## SYP51 Syntaxin-51 in Arabidopsis thaliana

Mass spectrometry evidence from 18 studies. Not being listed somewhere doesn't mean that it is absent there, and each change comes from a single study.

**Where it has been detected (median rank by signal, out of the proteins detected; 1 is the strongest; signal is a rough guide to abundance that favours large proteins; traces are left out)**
• dry seed: no. 1900 of 2800 (1 study)
• whole plant: no. 2800 of 5400 (4 studies, 2000 to 4200)
• leaf epidermis: no. 2400 of 3700 (1 study)
• seedling: no. 2800 of 4900 (5 studies, 2100 to 3200)
• seed: no. 3600 of 7800 (1 study)
• root: no. 4000 of 7600 (3 studies, 2600 to 4100)
• shoot: no. 3800 of 6100 (2 studies, 3400 to 4200)

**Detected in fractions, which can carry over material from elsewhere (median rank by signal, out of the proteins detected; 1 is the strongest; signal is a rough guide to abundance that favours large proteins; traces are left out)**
• seed, polysomes: no. 630 of 5300 (1 study)
• root, plasma membrane: no. 690 of 4800 (1 study)

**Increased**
• Cvi-0 vs Col-0, imbibed seeds, monosomal fraction [seeds of Arabidopsis thaliana accession Cvi-0 vs seeds of Arabidopsis thaliana accession Col-0]: 3.9x (n=3)
• Cvi-0 vs Col-0, imbibed seeds, polysomal fraction [seeds of Arabidopsis thaliana accession Cvi-0 vs seeds of Arabidopsis thaliana accession Col-0]: 2x (n=3)
• 48 h white light vs 0 h (etiolated) [whole seedlings of Arabidopsis thaliana Col-0 grown 3 days in the dark]: 3x (n=3)
• 72 h white light vs 0 h (etiolated) [whole seedlings of Arabidopsis thaliana Col-0 grown 3 days in the dark]: 2.3x (n=3)
• 96 h white light vs 0 h (etiolated) [whole seedlings of Arabidopsis thaliana Col-0 grown 3 days in the dark]: 2.8x (n=3)
• nitrogen starvation vs control with nitrogen [Arabidopsis thaliana Col-0 plants]: 2.9x (n=4)
• nitrogen starvation vs control with nitrogen, in atg7 knockout [Arabidopsis thaliana plants]: 2x (n=4)

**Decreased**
• imbibed (48 h) vs freshly harvested seeds, polysomal fraction [seeds of Arabidopsis thaliana accession Col-0]: 5.7x (n=3)

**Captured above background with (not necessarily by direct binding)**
• CASP1-TurboID vs plasma membrane TurboID (SYP122) [streptavidin pull-downs from roots of Arabidopsis thaliana seedlings fed biotin]: 21x (n=3)